TGGT1_235930 (Domain K-type RNA binding proteins family protein) in Toxoplasma gondii

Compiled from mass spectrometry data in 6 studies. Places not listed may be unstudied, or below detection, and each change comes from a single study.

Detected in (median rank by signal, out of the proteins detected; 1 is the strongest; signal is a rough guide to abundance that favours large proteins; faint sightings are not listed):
* tachyzoites | #280 of 4400 (3 studies, 220 to 410)
* cultured cells | #300 of 2600 (1 study)

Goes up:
* Toxoplasma gondii infection vs uninfected — cultured human cells — quantified only in infected (n=6)

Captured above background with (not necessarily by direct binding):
* SDHB-HA pull-down vs QCR2-HA pull-down — anti-HA immunoprecipitations from Toxoplasma gondii tachyzoites — 2.8× (n=4)